# Cecal organic acids in mice with DSS-induced colitis versus untreated controls (CE-MS, negative mode)

C57BL/6 mice received 1.5% dextran sulfate sodium (DSS) in their drinking water for 5 days, and their cecal contents were compared with those of untreated mice. DSS injures the colonic epithelium and causes acute colitis, which in turn reshapes the gut microbiota. Anionic polar metabolites, including short-chain fatty acids and bile acids, were measured by capillary electrophoresis mass spectrometry in negative ion mode.

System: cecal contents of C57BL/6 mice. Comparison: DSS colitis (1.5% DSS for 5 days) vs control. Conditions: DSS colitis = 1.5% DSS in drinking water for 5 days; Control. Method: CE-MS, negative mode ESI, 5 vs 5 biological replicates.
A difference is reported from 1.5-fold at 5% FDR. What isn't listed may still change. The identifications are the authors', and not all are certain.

Of 28 compounds tested, 11 were higher and 2 lower in “DSS colitis” than in “Control”.

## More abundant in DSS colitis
- Succinic acid — 21×, 5/5 agree
- S-Sulfocysteine — 16×, 5/5 agree
- threo-3-Methylaspartic acid or Glutamic acid — 9.3×, 5/5 agree
- Phenyllactic acid — 8.6×, 4/4 agree
- 5-Oxoproline — 7.2×, 5/5 agree
- Taurocholic acid — 5.3×, 5/5 agree
- Threonic acid — 4.4×, 5/5 agree
- Lactic acid — 4×, 5/5 agree
- Uric acid — 3.8×, 5/5 agree
- Malic acid — 3.6×, 5/5 agree
- 2-Hydroxyglutaric acid — 3×, 5/5 agree

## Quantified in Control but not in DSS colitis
- Deoxycholic acid — 5/5 replicates
- Valeric acid — 5/5 replicates

Succinate and lactate rise in colitic mice; both accumulate when the microbial community is disturbed. Deoxycholic acid, a secondary bile acid formed by gut bacteria, and valerate were not detected in DSS-treated mice. Conjugated taurocholic acid is higher, consistent with reduced bacterial bile acid processing during inflammation.